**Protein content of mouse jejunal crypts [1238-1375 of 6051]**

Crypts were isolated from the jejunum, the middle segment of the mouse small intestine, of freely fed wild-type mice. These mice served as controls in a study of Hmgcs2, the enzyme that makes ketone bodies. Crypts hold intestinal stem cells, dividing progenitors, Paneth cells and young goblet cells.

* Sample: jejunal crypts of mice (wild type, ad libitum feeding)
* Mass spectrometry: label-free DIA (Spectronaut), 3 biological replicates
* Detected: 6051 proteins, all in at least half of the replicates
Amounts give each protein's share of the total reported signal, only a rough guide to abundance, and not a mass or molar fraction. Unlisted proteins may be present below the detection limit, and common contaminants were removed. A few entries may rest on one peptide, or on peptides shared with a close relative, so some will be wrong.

Sdf2l1: 0.013%; Xpnpep1: 0.013%; Serpinb1b: 0.013%; Rbm14: 0.013%; Pon3: 0.013%; Elapor1: 0.013%; Stx7: 0.013%; Micos13: 0.013%; Khdrbs1: 0.013%; Ptbp3: 0.013%; Asah1: 0.013%; Uchl5: 0.013%; Erh: 0.013%; Cstf2: 0.013%; Lamtor1: 0.013%; Slc5a1: 0.013%; Smc1a: 0.013%; Psmc3: 0.013%; Mydgf: 0.013%; Ech1: 0.013%; Serpinb6: 0.013%.
Csde1: 0.013%; Slc25a22: 0.013%; Slc4a1: 0.013%; Bola2: 0.013%; Bcap31: 0.013%; B4galnt1: 0.013%; Sub1: 0.013%; Usp10: 0.013%; Ass1: 0.013%; Cgn: 0.013%; Efhd2: 0.013%; Psmc5: 0.013%; Tcof1: 0.013%; Htra2: 0.013%; Iars2: 0.013%; Nherf1: 0.013%; Prkg2: 0.013%; Ap2m1: 0.013%; Cnot1: 0.013%; Tdp2: 0.013%; Mmp7: 0.013%.
Stard10: 0.013%; Apoa1: 0.013%; Eif3l: 0.013%; Ap1m1: 0.013%; Capzb: 0.013%; Nudt5: 0.013%; Erbb2: 0.013%; Timm8a1: 0.013%; Dhcr7: 0.013%; Blvra: 0.013%; Timm17b: 0.013%; Ubtf: 0.013%; Nif3l1: 0.013%; Srpra: 0.013%; Mrpl41: 0.013%; Grm7: 0.013%; Thop1: 0.013%; Ilf3: 0.013%; Ctsa: 0.013%; Eif4a2: 0.013%; Kctd12: 0.013%.
Mtnd4: 0.013%; Ddx46: 0.013%; Papss1: 0.013%; Zdhhc13: 0.013%; Cnn1: 0.013%; Ugt2a3: 0.013%; Timm10: 0.013%; Csnk1a1: 0.012%; Xrcc1: 0.012%; Glod4: 0.012%; Casp3: 0.012%; Sec23b: 0.012%; Nucb2: 0.012%; Smu1: 0.012%; Derl1: 0.012%; Rbm8a: 0.012%; FAM120A: 0.012%; Mtap: 0.012%; Aco1: 0.012%; Hnrnpa0: 0.012%; Dhrs7b: 0.012%.
Apob: 0.012%; Sult1d1: 0.012%; Keap1: 0.012%; Bcas1: 0.012%; Gnai3: 0.012%; Farsa: 0.012%; Acaa1b: 0.012%; Ca4: 0.012%; Dcps: 0.012%; Ssb: 0.012%; Apeh: 0.012%; Qsox1: 0.012%; Smarcc2: 0.012%; Gls: 0.012%; Srsf4: 0.012%; Eif3k: 0.012%; Atp5mk: 0.012%; Ola1: 0.012%; Eif4g2: 0.012%; Timm8b: 0.012%; Ranbp2: 0.012%.
Pura: 0.012%; Srprb: 0.012%; Tmed2: 0.012%; Pfas: 0.012%; Lgals3bp: 0.012%; Ano10: 0.012%; Tbcb: 0.012%; Picalm: 0.012%; Rpa3: 0.012%; Txn2: 0.012%; Slc7a1: 0.012%; Mtrex: 0.012%; Rab14: 0.012%; Chd4: 0.012%; Gsdmc4: 0.012%; Pitrm1: 0.012%; Dlx3: 0.012%; Opa1: 0.012%; Rbm17: 0.012%; Cask: 0.012%; Ndrg1: 0.012%.
Zmpste24: 0.012%; Dgat1: 0.012%; Hnrnph1: 0.012%; St3gal4: 0.012%; Hmgb3: 0.012%; Arpin: 0.012%; Dlg1: 0.012%; Blvrb: 0.012%; Trabd: 0.012%; Prpf40a: 0.012%; Vwa5a: 0.012%; Baiap2l1: 0.012%.